Title: MYO18A Myosin XVIIIA in Equus caballus

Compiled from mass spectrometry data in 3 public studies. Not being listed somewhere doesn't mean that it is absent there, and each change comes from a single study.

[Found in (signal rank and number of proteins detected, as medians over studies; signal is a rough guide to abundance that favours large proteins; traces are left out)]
- left ventricle | no. 950 of 4500 (1 study)
- left atrium | no. 1100 of 4500 (1 study)
- right ventricle | no. 1200 of 4600 (1 study)
- right atrium | no. 1400 of 4800 (1 study)
- myofibroblasts | no. 1900 of 3200 (1 study)
- deep digital flexor tendon | no. 2200 of 3900 (1 study)
- common digital extensor tendon | no. 2300 of 3800 (1 study)
- superficial digital flexor tendon | no. 2600 of 4600 (1 study)